**Homo sapiens DGKQ (Diacylglycerol kinase theta)**

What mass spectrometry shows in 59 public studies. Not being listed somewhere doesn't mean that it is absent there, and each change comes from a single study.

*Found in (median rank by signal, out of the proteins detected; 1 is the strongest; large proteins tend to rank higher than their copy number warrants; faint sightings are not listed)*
CA1 region of hippocampus | rank 1500 of 5300 (1 study)
LS1034 cells | rank 2000 of 7900 (1 study)
prefrontal cortex | rank 2300 of 8500 (1 study)
temporal cortex | rank 2000 of 5300 (1 study)
white matter | rank 2500 of 6900 (1 study)
perirhinal cortex | rank 2300 of 4900 (1 study)
entorhinal cortex | rank 2400 of 4800 (1 study)
intestine | rank 1800 of 2600 (1 study)
iPSC-derived cortical neurons | rank 2600 of 4600 (1 study)
hippocampus | rank 2600 of 4200 (3 studies, 1500 to 2700)
skin organoid epidermis | rank 3700 of 7100 (1 study)
substantia nigra | rank 3100 of 5000 (2 studies, 2600 to 3600)
SK-MEL-28 cells | rank 4500 of 11000 (1 study)
brain | rank 3200 of 5100 (2 studies, 2600 to 3900)
iPSC-derived cardiomyocytes | rank 4800 of 11000 (1 study)
pancreatic neuroendocrine neoplasm | rank 3900 of 7000 (1 study)
pancreas | rank 3800 of 6200 (1 study)
jejunal enterocytes | rank 3900 of 6200 (1 study)
intestinal epithelial cell monolayers | rank 3800 of 5500 (1 study)
LNCaP cells | rank 4500 of 7400 (2 studies, 4100 to 4800)
IMR-90 cells | rank 4700 of 7500 (1 study)
jejunal mucosa | rank 4500 of 6400 (1 study)
trophectoderm-like cells | rank 5200 of 8600 (1 study)
kidney tubular epithelial cells | rank 5500 of 9200 (1 study)
LS180 cells | rank 6100 of 11000 (1 study)
iPSC-derived dopaminergic neurons | rank 5600 of 8800 (1 study)
lentoid bodies | rank 5800 of 8700 (1 study)
colorectal tumor | rank 6300 of 10000 (1 study)
HEK293 cells | rank 6500 of 9600 (2 studies, 5700 to 7200)
HCT116 cells | rank 7200 of 11000 (1 study)

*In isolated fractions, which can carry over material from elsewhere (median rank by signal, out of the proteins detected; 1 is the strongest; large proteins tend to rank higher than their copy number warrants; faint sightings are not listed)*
angular gyrus, sarkosyl-insoluble fraction | rank 920 of 7500 (1 study)

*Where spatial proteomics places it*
cytosol | iNeurons

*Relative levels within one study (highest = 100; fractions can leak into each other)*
HCC1187 cells 100, MCF7 cells 82, HCC70 cells 59, HCC1954 cells 57, down to BT-549 cells 34
HCC1419 cells 100, MCF7 cells 64, MDA-MB-157 cells 57, BT-20 cells 57, down to HCC1143 cells 37
SUM185PE cells 100, MDA-MB-468 cells 41, MDA-MB-231 cells 36, MDA-MB-453 cells 36, down to BT-549 cells 25
COG-LL-394h cells 100, TALL-104 cells 92, Kasumi-10 cells 86, KARPAS-45 cells 80, down to HPB-ALL cells 23

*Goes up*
osteogenic induction for 14 days vs growth medium (day 0), mock control cells, in human ASC/TERT1 adipose-derived mesenchymal stem cells carrying an empty vector: 1.6-fold (n=3)
triple-negative breast tumor vs matched adjacent non-tumor tissue, in surgically resected breast tissue from patients with triple-negative breast cancer: 2.2-fold (n=9)
replicative senescent vs proliferative cells, in human IMR90 lung fibroblasts: 1.7-fold (n=4)
day 7 of neuronal induction vs undifferentiated iPSCs, in human iPSC-derived cells carrying doxycycline-inducible NGN2, cultured feeder-free: 2.2-fold (n=3)
day 14 of neuronal induction vs undifferentiated iPSCs, in human iPSC-derived cells carrying doxycycline-inducible NGN2, cultured feeder-free: 3.7-fold (n=3)
day 17 of differentiation vs day 0, in human induced pluripotent stem cells differentiated into keratinocytes in culture: 2.9-fold (n=5)
day 21 of differentiation vs day 0 iPSCs, in human Ff-I01 iPSCs differentiated into hepatocyte-like cells in 2D culture: 2.3-fold (n=3)
basal-out suspension culture vs Matrigel culture, both in differentiation medium for 6 days, in human jejunal enteroids derived from adult stem cells: 5.8-fold (n=4)
apical-out suspension culture vs Matrigel culture, both in differentiation medium for 6 days, in human jejunal enteroids derived from adult stem cells: 8.5-fold (n=4)
CD44 siRNA knockdown vs control, in human MDA-MB-231 breast cancer cells: 1.3-fold (n=3)
RMC-7977 (24 h) vs DMSO, in human PANC-1 pancreatic cancer cells: 1.7-fold (n=3)
RMC-7977 (168 h) vs DMSO, in human PANC-1 pancreatic cancer cells: 1.6-fold (n=3)
sotorasib (5 days) vs DMSO, in human pancreatic ductal adenocarcinoma cells: 1.6-fold (n=3)
day 18 vs day 0 of neuronal induction, 2D culture, in human ReNcell neural stem cells differentiated into neurons: 1.8-fold (n=2)
CTCF degradation by IAA (48 h) vs untreated, in human SEM B-cell acute lymphoblastic leukemia cells carrying an auxin-inducible degron on CTCF: 1.3-fold (n=3)
rosiglitazone vs DMSO (4 days), in in vitro differentiated human SGBS adipocytes: 1.9-fold (n=4)
10 µM TBBPA vs DMSO (4 days), in in vitro differentiated human SGBS adipocytes: 1.7-fold (n=4)
10 µM TBBPS vs DMSO (4 days), in in vitro differentiated human SGBS adipocytes: 1.8-fold (n=4)
10 µM TCBPS vs DMSO (4 days), in in vitro differentiated human SGBS adipocytes: 1.5-fold (n=4); this study has 4 more such comparisons

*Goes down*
EBV infection (4 days) vs uninfected, in primary B cells isolated from human peripheral blood and cultured: 2-fold (n=3)
EBV infection (7 days) vs uninfected, in primary B cells isolated from human peripheral blood and cultured: 2-fold (n=3)
colorectal cancer tumor vs adjacent normal tissue, in colon tissue from colorectal cancer patients: 1.8-fold (n=45)
covalent PIN1 inhibitor CL41 vs DMSO, in cultured human cells: 1.4-fold (n=2)
rosiglitazone vs solvent control, in adipocytes differentiated in culture from stromal vascular fraction cells of human subcutaneous adipose tissue: 1.7-fold (n=7)
CB039 (24 h) vs DMSO, in human HCT-116 colon cancer cells: 1.7-fold (n=4)
CB093 (24 h) vs DMSO, in human HCT-116 colon cancer cells: 1.8-fold (n=4)
DMAG-17 (3 days) vs untreated, in proliferative early-passage human IMR90 lung fibroblasts: 2.5-fold (n=3)
iPSC 201B7 vs parental dermal fibroblasts, in human induced pluripotent stem cells 201B7 vs human dermal fibroblasts HDF1388 in culture: 4.5-fold (n=3)
large cell neuroendocrine carcinoma vs adenocarcinoma, in early-stage non-small cell lung cancer tumours: 1.5-fold (n=10)
long-term estrogen-deprived (LTED) cells in their own estrogen-free medium vs parental cells in normal medium, in human MCF7 breast cancer cells: 1.9-fold (n=3)
temozolomide for 6 days vs untreated, in human U251 glioblastoma cells under continuous temozolomide treatment: quantified only in Day 0 (n=5)
temozolomide for 10 days vs untreated, in human U251 glioblastoma cells under continuous temozolomide treatment: quantified only in Day 0 (n=5)
TBXT-inhibiting DARPin D4 vs control DARPin E3_5, both with non-targeting sgRNA, in human UM-Chor1 chordoma cells expressing Cas9: 2.7-fold (n=3)
TBXT-inhibiting DARPin D4 vs control DARPin E3_5, both with IGFBP3 knockout, in human UM-Chor1 chordoma cells expressing Cas9: 1.9-fold (n=3)

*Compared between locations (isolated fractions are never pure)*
membrane/organelle fraction vs cytosol, resting cells, in Homo sapiens CD4+ T cells: 2.1-fold lower (n=3)

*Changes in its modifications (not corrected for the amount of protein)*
S17 phosphorylation (P52824): 10% serum (10 min) vs untreated, in human ML-1 cells: 3.8-fold lower (n=4)
S17 phosphorylation (P52824): ZNF217 knockout vs wild type, in human RC-K8 lymphoma cell clones: 1.7-fold higher (n=4)
S22 phosphorylation (P52824): SCF (8 min) vs untreated, in human skin-derived mast cells cultured from skin: 2.2-fold lower (n=3)
S22 phosphorylation (P52824): SCF (8 min) vs untreated, in human skin-derived mast cells cultured from foreskin tissue: 2.2-fold lower (n=3)
S26 phosphorylation (P52824): 10% serum (10 min) vs untreated, in human MIA PaCa-2 cells: 5.7-fold lower (n=4)
S26 phosphorylation (P52824): SCF (8 min) vs untreated, in human skin-derived mast cells cultured from skin: 1.9-fold lower (n=3)
S26 phosphorylation (P52824): SCF (30 min) vs untreated, in human skin-derived mast cells cultured from skin: 1.8-fold lower (n=3)
S26 phosphorylation (P52824): SCF (8 min) vs untreated, in human skin-derived mast cells cultured from foreskin tissue: 1.9-fold lower (n=3)
S26 phosphorylation (P52824): SCF (30 min) vs untreated, in human skin-derived mast cells cultured from foreskin tissue: 1.8-fold lower (n=3)